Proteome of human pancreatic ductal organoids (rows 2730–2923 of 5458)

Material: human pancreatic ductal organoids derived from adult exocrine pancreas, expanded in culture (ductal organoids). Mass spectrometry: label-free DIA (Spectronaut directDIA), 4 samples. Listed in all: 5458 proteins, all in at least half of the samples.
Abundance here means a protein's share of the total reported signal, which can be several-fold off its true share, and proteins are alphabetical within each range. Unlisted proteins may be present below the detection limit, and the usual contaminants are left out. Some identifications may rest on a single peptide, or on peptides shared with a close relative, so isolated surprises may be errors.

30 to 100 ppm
  AARS2 (Alanine--tRNA ligase, mitochondrial) [Q5JTZ9]
  ABI1 (Abl interactor 1) [Q8IZP0]
  ABRAXAS2 (BRISC complex subunit Abraxas 2) [Q15018]
  ACAD10 (Acyl-CoA dehydrogenase family member 10) [Q6JQN1]
  AGPAT3 (1-acyl-sn-glycerol-3-phosphate acyltransferase gamma) [Q9NRZ7]
  ALCAM (CD166 antigen) [Q13740]
  ANK3 (Ankyrin-3) [Q12955]
  ANKFY1 (Rabankyrin-5) [Q9P2R3]
  ANO1 (Anoctamin-1) [Q5XXA6]
  AP2S1 (AP-2 complex subunit sigma) [P53680]
  APOOL (MICOS complex subunit MIC27) [Q6UXV4]
  ARHGEF6 (Rho guanine nucleotide exchange factor 6) [Q15052]
  ARHGEF7 (Rho guanine nucleotide exchange factor 7) [Q14155]
  ARL2BP (ADP-ribosylation factor-like protein 2-binding protein) [Q9Y2Y0]
  ARL6IP6 (ADP-ribosylation factor-like protein 6-interacting protein 6) [Q8N6S5]
  ATG5 (Autophagy protein 5) [Q9H1Y0]
  ATOX1 (Copper transport protein ATOX1) [O00244]
  AVL9 (Late secretory pathway protein AVL9 homolog) [Q8NBF6]
  BAZ1B (Tyrosine-protein kinase BAZ1B) [Q9UIG0]
  BCL2L14 (Apoptosis facilitator Bcl-2-like protein 14) [Q9BZR8]
  BOP1 (Ribosome biogenesis protein BOP1) [Q14137]
  BORCS5 (BLOC-1-related complex subunit 5) [Q969J3]
  BUD31 (Protein BUD31 homolog) [P41223]
  CASP8 (Caspase-8) [Q14790]
  CCDC134 (Coiled-coil domain-containing protein 134) [Q9H6E4]
  CCNK (Cyclin-K) [O75909]
  CDK9 (Cyclin-dependent kinase 9) [P50750]
  CDKAL1 (Threonylcarbamoyladenosine tRNA methylthiotransferase) [Q5VV42]
  CHID1 (Chitinase domain-containing protein 1) [Q9BWS9]
  CHMP6 (Charged multivesicular body protein 6) [Q96FZ7]
  CHMP7 (Charged multivesicular body protein 7) [Q8WUX9]
  CLDN7 (Claudin-7) [O95471]
  CNOT3 (CCR4-NOT transcription complex subunit 3) [O75175]
  COG5 (Conserved oligomeric Golgi complex subunit 5) [Q9UP83]
  COPS2 (COP9 signalosome complex subunit 2) [P61201]
  CORO7 (Coronin-7) [P57737]
  COX19 (Cytochrome c oxidase assembly protein COX19) [Q49B96]
  CSTF3 (Cleavage stimulation factor subunit 3) [Q12996]
  CUL4A (Cullin-4A) [Q13619]
  CYP20A1 (Cytochrome P450 20A1) [Q6UW02]
  DCK (Deoxycytidine kinase) [P27707]
  DCPS (m7GpppX diphosphatase) [Q96C86]
  DDX23 (Probable ATP-dependent RNA helicase DDX23) [Q9BUQ8]
  DERL1 (Derlin-1) [Q9BUN8]
  DLG3 (Disks large homolog 3) [Q92796]
  DLGAP4 (Disks large-associated protein 4) [Q9Y2H0]
  DNAJC19 (Mitochondrial import inner membrane translocase subunit TIM14) [Q96DA6]
  DNMT1 (DNA (cytosine-5)-methyltransferase 1) [P26358]
  DOCK7 (Dedicator of cytokinesis protein 7) [Q96N67]
  DSC2 (Desmocollin-2) [Q02487]
  DST (Dystonin) [Q03001]
  EIF2B3 (Translation initiation factor eIF2B subunit gamma) [Q9NR50]
  EIF3C (Eukaryotic translation initiation factor 3 subunit C) [Q99613]
  EIF4E2 (Eukaryotic translation initiation factor 4E type 2) [O60573]
  ELP2 (Elongator complex protein 2) [Q6IA86]
  EMC4 (ER membrane protein complex subunit 4) [Q5J8M3]
  EMC7 (Endoplasmic reticulum membrane protein complex subunit 7) [Q9NPA0]
  EPB41L3 (Band 4.1-like protein 3) [Q9Y2J2]
  EPB41L5 (Band 4.1-like protein 5) [Q9HCM4]
  EPN1 (Epsin-1) [Q9Y6I3]
  EPS15 (Epidermal growth factor receptor substrate 15) [P42566]
  EXOC7 (Exocyst complex component 7) [Q9UPT5]
  FAM91A1 (Protein FAM91A1) [Q658Y4]
  FAT3 (Protocadherin Fat 3) [Q8TDW7]
  FBXO4 (F-box only protein 4) [Q9UKT5]
  FTSJ3 (pre-rRNA 2'-O-ribose RNA methyltransferase FTSJ3) [Q8IY81]
  GCNT1 (Beta-1,3-galactosyl-O-glycosyl-glycoprotein beta-1,6-N-acetylglucosaminyltransferase) [Q02742]
  GPR162 (Probable G-protein coupled receptor 162) [Q16538]
  GSTM2 (Glutathione S-transferase Mu 2) [P28161]
  GUK1 (Guanylate kinase) [Q16774]
  GUSB (Beta-glucuronidase) [P08236]
  INPP4B (Inositol polyphosphate 4-phosphatase type II) [O15327]
  INTS1 (Integrator complex subunit 1) [Q8N201]
  INTS13 (Integrator complex subunit 13) [Q9NVM9]
  IRF3 (Interferon regulatory factor 3) [Q14653]
  ITPR3 (Inositol 1,4,5-trisphosphate-gated calcium channel ITPR3) [Q14573]
  JAGN1 (Protein jagunal homolog 1) [Q8N5M9]
  KDELR1 (ER lumen protein-retaining receptor 1) [P24390]
  KIF1C (Kinesin-like protein KIF1C) [O43896]
  KIF2A (Kinesin-like protein KIF2A) [O00139]
  KNOP1 (Lysine-rich nucleolar protein 1) [Q1ED39]
  KPNA3 (Importin subunit alpha-4) [O00505]
  L2HGDH (L-2-hydroxyglutarate dehydrogenase, mitochondrial) [Q9H9P8]
  LAMTOR5 (Ragulator complex protein LAMTOR5) [O43504]
  LIG3 (DNA ligase 3) [P49916]
  LPCAT2 (Lysophosphatidylcholine acyltransferase 2) [Q7L5N7]
  LSM14B (Protein LSM14 homolog B) [Q9BX40]
  LSM4 (U6 snRNA-associated Sm-like protein LSm4) [Q9Y4Z0]
  LUC7L (Putative RNA-binding protein Luc7-like 1) [Q9NQ29]
  LZIC (Protein LZIC) [Q8WZA0]
  MAN1B1 (Endoplasmic reticulum mannosyl-oligosaccharide 1,2-alpha-mannosidase) [Q9UKM7]
  MAPKAPK2 (MAP kinase-activated protein kinase 2) [P49137]
  MARCHF5 (E3 ubiquitin-protein ligase MARCHF5) [Q9NX47]
  METTL26 (Methyltransferase-like 26) [Q96S19]
  MRPL16 (Large ribosomal subunit protein uL16m) [Q9NX20]
  MRPL27 (Large ribosomal subunit protein bL27m) [Q9P0M9]
  MRPL30 (Large ribosomal subunit protein uL30m) [Q8TCC3]
  MRPS30 (Large ribosomal subunit protein mL65) [Q9NP92]
  MRPS31 (Small ribosomal subunit protein mS31) [Q92665]
  MRPS35 (Small ribosomal subunit protein mS35) [P82673]
  MTFP1 (Mitochondrial fission process protein 1) [Q9UDX5]
  MYL12A (Myosin regulatory light chain 12A) [P19105]
  MYO1E (Unconventional myosin-Ie) [Q12965]
  NCBP2 (Nuclear cap-binding protein subunit 2) [P52298]
  NDUFV3 (NADH dehydrogenase [ubiquinone] flavoprotein 3, mitochondrial) [P56181]
  NELFB (Negative elongation factor B) [Q8WX92]
  NENF (Neudesin) [Q9UMX5]
  NFATC2IP (NFATC2-interacting protein) [Q8NCF5]
  NFIC (Nuclear factor 1 C-type) [P08651]
  NIFK (MKI67 FHA domain-interacting nucleolar phosphoprotein) [Q9BYG3]
  NOA1 (Nitric oxide-associated protein 1) [Q8NC60]
  NTMT1 (N-terminal Xaa-Pro-Lys N-methyltransferase 1) [Q9BV86]
  NUBP2 (Cytosolic Fe-S cluster assembly factor NUBP2) [Q9Y5Y2]
  NUP153 (Nuclear pore complex protein Nup153) [P49790]
  NUP37 (Nucleoporin Nup37) [Q8NFH4]
  NUP50 (Nuclear pore complex protein Nup50) [Q9UKX7]
  NXN (Nucleoredoxin) [Q6DKJ4]
  OSBPL3 (Oxysterol-binding protein-related protein 3) [Q9H4L5]
  OVCA2 (Esterase OVCA2) [Q8WZ82]
  P3H1 (Prolyl 3-hydroxylase 1) [Q32P28]
  PARN (Poly(A)-specific ribonuclease PARN) [O95453]
  PBLD (Phenazine biosynthesis-like domain-containing protein) [P30039]
  PDS5B (Sister chromatid cohesion protein PDS5 homolog B) [Q9NTI5]
  PELP1 (Proline-, glutamic acid- and leucine-rich protein 1) [Q8IZL8]
  PEX14 (Peroxisomal membrane protein PEX14) [O75381]
  PHIP (PH-interacting protein) [Q8WWQ0]
  PIGT (GPI-anchor transamidase component PIGT) [Q969N2]
  POLR2I (DNA-directed RNA polymerase II subunit RPB9) [P36954]
  POP7 (Ribonuclease P protein subunit p20) [O75817]
  PPIH (Peptidyl-prolyl cis-trans isomerase H) [O43447]
  PPP1R8 (Nuclear inhibitor of protein phosphatase 1) [Q12972]
  PPP2R5D (Serine/threonine-protein phosphatase 2A 56 kDa regulatory subunit delta isoform) [Q14738]
  PPP4C (Serine/threonine-protein phosphatase 4 catalytic subunit) [P60510]
  PRNP (Major prion protein) [P04156]
  PRP4K (Serine/threonine-protein kinase PRP4 homolog) [Q13523]
  PSMG1 (Proteasome assembly chaperone 1) [O95456]
  PSMG3 (Proteasome assembly chaperone 3) [Q9BT73]
  PUS1 (Pseudouridylate synthase 1 homolog) [Q9Y606]
  RABL6 (Rab-like protein 6) [Q3YEC7]
  RETREG2 (Reticulophagy regulator 2) [Q8NC44]
  RHBDD2 (Rhomboid domain-containing protein 2) [Q6NTF9]
  RHOT2 (Mitochondrial Rho GTPase 2) [Q8IXI1]
  RP2 (Protein XRP2) [O75695]
  RPE (Ribulose-phosphate 3-epimerase) [Q96AT9]
  RPS6KA4 (Ribosomal protein S6 kinase alpha-4) [O75676]
  RRP9 (U3 small nucleolar RNA-interacting protein 2) [O43818]
  SAP30BP (SAP30-binding protein) [Q9UHR5]
  SART3 (Spliceosome associated factor 3, U4/U6 recycling protein) [Q15020]
  SCD5 (Stearoyl-CoA desaturase 5) [Q86SK9]
  SDCBP2 (Syntenin-2) [Q9H190]
  SELENOI (Ethanolaminephosphotransferase 1) [Q9C0D9]
  SH3BGRL2 (SH3 domain-binding glutamic acid-rich-like protein 2) [Q9UJC5]
  SIN3A (Paired amphipathic helix protein Sin3a) [Q96ST3]
  SLAIN2 (SLAIN motif-containing protein 2) [Q9P270]
  SLC44A1 (Choline transporter-like protein 1) [Q8WWI5]
  SLC6A14 (Sodium- and chloride-dependent neutral and basic amino acid transporter B(0+)) [Q9UN76]
  SLTM (SAFB-like transcription modulator) [Q9NWH9]
  SMIM15 (Small integral membrane protein 15) [Q7Z3B0]
  SMIM7 (Small integral membrane protein 7) [Q9BQ49]
  SNAPIN (SNARE-associated protein Snapin) [O95295]
  SNTB1 (Beta-1-syntrophin) [Q13884]
  SNX7 (Sorting nexin-7) [Q9UNH6]
  SRXN1 (Sulfiredoxin-1) [Q9BYN0]
  STAMBP (STAM-binding protein) [O95630]
  STXBP5 (Syntaxin-binding protein 5) [Q5T5C0]
  TAP1 (Antigen peptide transporter 1) [Q03518]
  TARS2 (Threonine--tRNA ligase, mitochondrial) [Q9BW92]
  TBC1D17 (TBC1 domain family member 17) [Q9HA65]
  TIMM29 (Mitochondrial import inner membrane translocase subunit Tim29) [Q9BSF4]
  TLE3 (Transducin-like enhancer protein 3) [Q04726]
  TLE5 (TLE family member 5) [Q08117]
  TM4SF1 (Transmembrane 4 L6 family member 1) [P30408]
  TMEM163 (Transmembrane protein 163) [Q8TC26]
  TMEM179B (Transmembrane protein 179B) [Q7Z7N9]
  TMEM192 (Transmembrane protein 192) [Q8IY95]
  TMUB1 (Transmembrane and ubiquitin-like domain-containing protein 1) [Q9BVT8]
  TMX2 (Thioredoxin-related transmembrane protein 2) [Q9Y320]
  TOM1 (Target of Myb1 membrane trafficking protein) [O60784]
  TRIP11 (Thyroid receptor-interacting protein 11) [Q15643]
  TRIP12 (E3 ubiquitin-protein ligase TRIP12) [Q14669]
  TRIR (Telomerase RNA component interacting RNase) [Q9BQ61]
  UBE2G1 (Ubiquitin-conjugating enzyme E2 G1) [P62253]
  UBE2J1 (Ubiquitin-conjugating enzyme E2 J1) [Q9Y385]
  UBE2O ((E3-independent) E2 ubiquitin-conjugating enzyme) [Q9C0C9]
  UBL4A (Ubiquitin-like protein 4A) [P11441]
  USP15 (Ubiquitin carboxyl-terminal hydrolase 15) [Q9Y4E8]
  VRK2 (Serine/threonine-protein kinase VRK2) [Q86Y07]
  WDFY1 (WD repeat and FYVE domain-containing protein 1) [Q8IWB7]
  WDR82 (WD repeat-containing protein 82) [Q6UXN9]
  XPO5 (Exportin-5) [Q9HAV4]
  XPOT (Exportin-T) [O43592]
  ZC3H18 (Zinc finger CCCH domain-containing protein 18) [Q86VM9]
  ZDHHC13 (Palmitoyltransferase ZDHHC13) [Q8IUH4]
  ZMYM3 (Zinc finger MYM-type protein 3) [Q14202]